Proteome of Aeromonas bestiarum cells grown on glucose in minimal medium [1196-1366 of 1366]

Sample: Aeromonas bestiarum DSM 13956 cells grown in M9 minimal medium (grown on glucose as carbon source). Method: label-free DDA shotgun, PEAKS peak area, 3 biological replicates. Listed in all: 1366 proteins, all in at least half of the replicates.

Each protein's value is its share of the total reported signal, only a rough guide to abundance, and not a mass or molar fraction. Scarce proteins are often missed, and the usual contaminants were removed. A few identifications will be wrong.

CK910_09875, TonB-dependent receptor [A0A291U091] — 8.6 ppm
CK910_11885, Cysteine/glutathione ABC transporter permease/ATP-binding protein CydD [A0A291U1B7] — 8.6 ppm
hutH, Histidine ammonia-lyase [A0A291TWU6] — 8.6 ppm
fadJ, Fatty acid oxidation complex subunit alpha FadJ [A0A291U3P8] — 8.5 ppm
CK910_05185, OmpA family lipoprotein [A0A291TXL2] — 8.5 ppm
rnd, Ribonuclease D [A0A291U497] — 8.5 ppm
CK910_11065, Pilus assembly protein PilQ [A0A291U0I1] — 8.4 ppm
CK910_08610, TatD family deoxyribonuclease [A0A291TZH7] — 8.4 ppm
CK910_22725, Type VI secretion system tip protein VgrG [A0A291U678] — 8.4 ppm
CK910_09600, Arylesterase [A0A291U063] — 8.4 ppm
CK910_20655, Uncharacterized protein [A0A291U559] — 8.3 ppm
CK910_17955, Lipoprotein-releasing system transmembrane subunit LolC [A0A291U4B0] — 8.3 ppm
CK910_15955, Enoyl-CoA hydratase [A0A291U2V5] — 8.3 ppm
CK910_22715, Uncharacterized protein [A0A291U6Q0] — 8.2 ppm
CK910_12100, Efflux transporter periplasmic adaptor subunit [A0A291U170] — 8.2 ppm
secA, Protein translocase subunit SecA [A0A291TZ20] — 8.1 ppm
CK910_01250, Ribonuclease [A0A291U7M0] — 8 ppm
CK910_11060, Pilus assembly protein PilP [A0A291U0P2] — 8 ppm
fliA, RNA polymerase sigma factor FliA [A0A291U5C8] — 8 ppm
selD, Selenide water dikinase [A0A291U3D9] — 7.9 ppm
hisB, Histidine biosynthesis bifunctional protein HisB [A0A291U3Z5] — 7.9 ppm
prfA, Peptide chain release factor 1 [A0A291U117] — 7.8 ppm
CK910_02455, Collagenase [A0A291TWL8] — 7.7 ppm
infB, Translation initiation factor IF-2 [A0A291U0P1] — 7.6 ppm
CK910_07390, Pyruvate dehydrogenase complex transcriptional repressor PdhR [A0A291TZ30] — 7.6 ppm
CK910_01885, Aromatic amino acid aminotransferase [A0A291TWN5] — 7.6 ppm
CK910_23540, Uncharacterized protein [A0A291U6K8] — 7.6 ppm
ubiU, Ubiquinone biosynthesis protein UbiU [A0A291U4Z8] — 7.6 ppm
CK910_16040, Glutathione peroxidase [A0A291U3E6] — 7.5 ppm
CK910_05845, Uncharacterized protein [A0A291TYB3] — 7.5 ppm
fliN, Flagellar motor switch protein FliN [A0A291U6D6] — 7.4 ppm
CK910_12475, Efflux pump membrane transporter [A0A291U1L7] — 7.4 ppm
CK910_08655, Alpha/beta hydrolase [A0A291TZS2] — 7.4 ppm
kdkA, 3-deoxy-D-manno-octulosonic acid kinase [A0A291TXI4] — 7.4 ppm
CK910_12845, Malate synthase [A0A291U1E3] — 7.4 ppm
CK910_00960, Enterotoxin [A0A291TVU8] — 7.2 ppm
CK910_06340, TrkA family potassium uptake protein [A0A291TYC2] — 7.2 ppm
CK910_05810, Maltodextrin glucosidase [A0A291TYA7] — 7.1 ppm
CK910_13560, Diacylglycerol kinase [A0A291U237] — 7.1 ppm
hemG, Protoporphyrinogen IX dehydrogenase [quinone] [A0A291U6H5] — 7 ppm
CK910_18395, Nickel ABC transporter substrate-binding protein [A0A291U495] — 6.9 ppm
CK910_07535, Chemotaxis protein CheV [A0A291TYZ5] — 6.7 ppm
CK910_22465, UPF0325 protein CK910_22465 [A0A291U6Q2] — 6.7 ppm
pdxA, 4-hydroxythreonine-4-phosphate dehydrogenase [A0A291TVA2] — 6.6 ppm
pckA, Phosphoenolpyruvate carboxykinase (ATP) [A0A291TW09] — 6.6 ppm
pth, Peptidyl-tRNA hydrolase [A0A291U0L8] — 6.5 ppm
CK910_05720, Glycosyl transferase [A0A291TY92] — 6.5 ppm
CK910_07220, SIS domain-containing protein [A0A291TYG3] — 6.4 ppm
CK910_12215, Uncharacterized protein [A0A291U199] — 6.3 ppm
CK910_16605, Glutamate dehydrogenase [A0A291U382] — 6.3 ppm
CK910_06320, Trimethylamine-N-oxide reductase [A0A291TY60] — 6.2 ppm
CK910_12090, Transporter [A0A291U1F0] — 6.2 ppm
CK910_05630, ATP--cob(I)alamin adenosyltransferase [A0A291TXY7] — 6.2 ppm
CK910_03905, Polyketide cyclase [A0A291TXP9] — 6.1 ppm
CK910_01415, DUF4432 domain-containing protein [A0A291TVR1] — 6.1 ppm
CK910_21015, N-acetyltransferase [A0A291U5S2] — 6.1 ppm
CK910_03110, MSHA biogenesis protein MshI [A0A291TX06] — 6 ppm
CK910_15590, NAD(P)-dependent oxidoreductase [A0A291U352] — 6 ppm
queC, 7-cyano-7-deazaguanine synthase [A0A291U473] — 5.7 ppm
tsaB, t(6)A37 threonylcarbamoyladenosine biosynthesis protein TsaB [A0A291U7S6] — 5.7 ppm
CK910_12710, Protein-glutamate O-methyltransferase [A0A291U1Q9] — 5.6 ppm
CK910_07060, Arabinose 5-phosphate isomerase [A0A291TYD5] — 5.6 ppm
CK910_03070, Uncharacterized protein [A0A291TWF8] — 5.6 ppm
obgE [A0A291TVB1] — 5.5 ppm
CK910_10130, 3-oxoacyl-ACP reductase FabG [A0A291TZY5] — 5.5 ppm
gspL, Type II secretion system protein L [A0A291TWG4] — 5.5 ppm
CK910_03845, XRE family transcriptional regulator [A0A291TXF6] — 5.4 ppm
mnmE, tRNA modification GTPase MnmE [A0A291TXT4] — 5.4 ppm
CK910_05860, Aspartate aminotransferase family protein [A0A291TYB7] — 5.3 ppm
nrdR, Transcriptional repressor NrdR [A0A291U049] — 5.1 ppm
CK910_00775, Zn(2+)-responsive transcriptional regulator [A0A291TVF4] — 4.9 ppm
ispH, 4-hydroxy-3-methylbut-2-enyl diphosphate reductase [A0A291TWG9] — 4.9 ppm
CK910_09385, RNA 2' 3'-cyclic phosphodiesterase [A0A291TZV1] — 4.6 ppm
iscR, Fe-S cluster assembly transcriptional regulator IscR [A0A291U4V3] — 4.5 ppm
CK910_19125, Iron-sulfur cluster assembly scaffold protein IscU [A0A291U4F8] — 4.5 ppm
yihI, Der GTPase-activating protein YihI [A0A291TXC3] — 4.5 ppm
CK910_02190, S4 domain-containing protein [A0A291TW98] — 4.5 ppm
CK910_06105, YfcC family protein [A0A291TYG4] — 4.4 ppm
CK910_02990, Metalloprotease TldD [A0A291TWG8] — 4.4 ppm
CK910_03830, Glutamine amidotransferase [A0A291TX40] — 4.4 ppm
CK910_02310, UPF0178 protein CK910_02310 [A0A291TWX4] — 4.4 ppm
CK910_02475, Lipase [A0A291TX01] — 4.4 ppm
purN, Phosphoribosylglycinamide formyltransferase [A0A291U741] — 4.3 ppm
CK910_06060, D-galactose-binding periplasmic protein [A0A291TYI2] — 4.3 ppm
CK910_02305, Zinc transporter ZntB [A0A291TWL9] — 4.2 ppm
CK910_20605, Peptidase M15 [A0A291U7X6] — 4.2 ppm
CK910_01615, Transcriptional activator NhaR [A0A291TVP4] — 4.2 ppm
CK910_10065, Acyl carrier protein [A0A291U0P4] — 4.2 ppm
ubiV, Ubiquinone biosynthesis protein UbiV [A0A291U447] — 4.1 ppm
rhlB, ATP-dependent RNA helicase RhlB [A0A291TXI0] — 4.1 ppm
hemL, Glutamate-1-semialdehyde 2 1-aminomutase [A0A291TZP3] — 4 ppm
CK910_02260, TetR family transcriptional regulator [A0A291TWW3] — 4 ppm
CK910_05700, 3-oxoacyl-ACP reductase [A0A291TYJ5] — 3.9 ppm
CK910_03950, ABC transporter permease [A0A291TXE1] — 3.9 ppm
CK910_02815, 2-iminoacetate synthase ThiH [A0A291U7D3] — 3.8 ppm
CK910_09260, Peptide ABC transporter permease [A0A291TZD0] — 3.8 ppm
ubiE, Ubiquinone/menaquinone biosynthesis C-methyltransferase UbiE [A0A291TXW7] — 3.7 ppm
bioA, Adenosylmethionine-8-amino-7-oxononanoate aminotransferase [A0A291U541] — 3.7 ppm
CK910_17795, Enoyl-CoA hydratase [A0A291U3S6] — 3.6 ppm
CK910_18760, Corrinoid adenosyltransferase [A0A291U537] — 3.6 ppm
CK910_20395, Gonadoliberin III [A0A291U5P3] — 3.6 ppm
CK910_12880, Phosphate ABC transporter ATP-binding protein [A0A291U1H2] — 3.5 ppm
CK910_17450, CPXCG motif-containing cysteine-rich protein [A0A291U3M6] — 3.4 ppm
CK910_09120, Aspartate racemase [A0A291TZG5] — 3.4 ppm
CK910_00205, 5'-methylthioadenosine nucleosidase [A0A291TVJ0] — 3.4 ppm
CK910_12830, Uncharacterized protein [A0A291U1S6] — 3.3 ppm
dusC, tRNA-dihydrouridine(16) synthase [A0A291U3Y4] — 3.3 ppm
CK910_13845, Dihydrofolate synthase/folylpolyglutamate synthase [A0A291U230] — 3.2 ppm
CK910_03900, Cupin [A0A291TXG5] — 3.2 ppm
CK910_13810, Uncharacterized protein [A0A291U2A8] — 3.2 ppm
CK910_08145, Hydroxyacid dehydrogenase [A0A291TZ72] — 3.2 ppm
CK910_08045, Copper resistance protein [A0A291TZ54] — 3.1 ppm
CK910_21875, Efflux RND transporter periplasmic adaptor subunit [A0A291U5R5] — 3.1 ppm
CK910_00140, Hemin ABC transporter substrate-binding protein [A0A291TV11] — 3.1 ppm
CK910_16180, Chromosome partition protein MukF [A0A291U3H6] — 3 ppm
CK910_13010, Uncharacterized protein [A0A291U7J3] — 3 ppm
CK910_12580, DUF1127 domain-containing protein [A0A291U722] — 3 ppm
CK910_04390, Aminoacetone oxidase family FAD-binding enzyme [A0A291TXH5] — 3 ppm
CK910_12685, Phosphoesterase [A0A291U1R3] — 2.9 ppm
dapE, Succinyl-diaminopimelate desuccinylase [A0A291U548] — 2.9 ppm
CK910_03785, 16S rRNA m5C967 methyltransferase [A0A291TXB0] — 2.9 ppm
CK910_15995, GNAT family N-acetyltransferase [A0A291U318] — 2.8 ppm
CK910_10680, Flavodoxin [A0A291U022] — 2.7 ppm
CK910_05485, DUF1040 domain-containing protein [A0A291TY69] — 2.7 ppm
CK910_19850, Hydrolase_4 domain-containing protein [A0A291U501] — 2.6 ppm
CK910_11935, Bifunctional aspartokinase/homoserine dehydrogenase [A0A291U138] — 2.6 ppm
CK910_13470, PBPb domain-containing protein [A0A291U1P0] — 2.6 ppm
CK910_11880, Cysteine/glutathione ABC transporter ATP-binding protein/permease CydC [A0A291U0W3] — 2.6 ppm
CK910_19120, Iron-binding protein IscA [A0A291U4L5] — 2.5 ppm
CK910_12595, Alpha-ketoacid dehydrogenase subunit beta [A0A291U1N4] — 2.3 ppm
CK910_21660, Uncharacterized protein [A0A291U677] — 2.2 ppm
CK910_13540, Vitamin B12 ABC transporter permease BtuC [A0A291U1T3] — 2.2 ppm
CK910_19885, RidA family protein [A0A291U4T6] — 2.2 ppm
CK910_01720, ABC transporter [A0A291TWA5] — 2.1 ppm
CK910_06585, GNAT family N-acetyltransferase [A0A291U7D6] — 2.1 ppm
CK910_02620, Uncharacterized protein [A0A291TWS1] — 2.1 ppm
CK910_16760, Metal-dependent hydrolase [A0A291U3R0] — 2.1 ppm
CK910_09135, YhcH/YjgK/YiaL family protein [A0A291TZY6] — 2 ppm
CK910_09520, AAA family ATPase [A0A291TZM9] — 2 ppm
CK910_08965, Chemotaxis protein [A0A291TZD5] — 2 ppm
CK910_18960, NADH dehydrogenase I subunit E [A0A291U4S0] — 2 ppm
CK910_12870, Phosphate ABC transporter permease [A0A291U1T5] — 1.9 ppm
CK910_20250, ABC transporter substrate-binding protein [A0A291U5W5] — 1.9 ppm
CK910_13605, Uncharacterized protein [A0A291U7K2] — 1.8 ppm
CK910_13020, ATP-binding protein [A0A291U1N5] — 1.8 ppm
CK910_04530, Lectin [A0A291TX97] — 1.7 ppm
CK910_06190, CoA-disulfide reductase [A0A291TXZ5] — 1.7 ppm
lexA, LexA repressor [A0A291TXJ1] — 1.7 ppm
xerD, Tyrosine recombinase XerD [A0A291U0R9] — 1.7 ppm
CK910_01800, Gluconate:proton symporter [A0A291TWB7] — 1.6 ppm
CK910_06075, Methyl-accepting chemotaxis protein [A0A291TXX6] — 1.5 ppm
fadR, Fatty acid metabolism regulator protein [A0A291U3P2] — 1.5 ppm
maiA, Maleylacetoacetate isomerase [A0A291U2X1] — 1.5 ppm
CK910_06185, L-cystine transporter [A0A291TYH8] — 1.5 ppm
CK910_12900, Homocysteine S-methyltransferase [A0A291U7L2] — 1.4 ppm
CK910_11010, Uncharacterized protein [A0A291U0N3] — 1.4 ppm
pspF, Phage shock protein operon transcriptional activator [A0A291U2Z8] — 1.3 ppm
CK910_03545, Uncharacterized protein [A0A291TWU1] — 1.3 ppm
gyrB, DNA gyrase subunit B [A0A291TXT5] — 1.3 ppm
CK910_16485, Ribose ABC transporter substrate-binding protein RbsB [A0A291U2V0] — 1.2 ppm
rnfC, Ion-translocating oxidoreductase complex subunit C [A0A291U2H8] — 1.2 ppm
CK910_21255, Uncharacterized protein [A0A291U610] — 1.1 ppm
trmL, tRNA (cytidine(34)-2'-O)-methyltransferase [A0A291TXS5] — 1.1 ppm
CK910_15050, Type VI secretion system baseplate subunit TssK [A0A291U2X5] — 1 ppm
plsX, Phosphate acyltransferase [A0A291U306] — 0.98 ppm
CK910_07420, Methyl-accepting chemotaxis protein [A0A291TYN7] — 0.86 ppm
CK910_08085, ABC transporter substrate-binding protein [A0A291TZF1] — 0.83 ppm
CK910_20005, MPT synthase subunit 2 [A0A291U4V0] — 0.79 ppm
CK910_03210, HTH-type transcriptional repressor FabR [A0A291TX27] — 0.54 ppm
CK910_17790, Crotonase [A0A291U3X7] — 0.4 ppm
CK910_14635, Phosphodiesterase [A0A291U2P7] — 0.35 ppm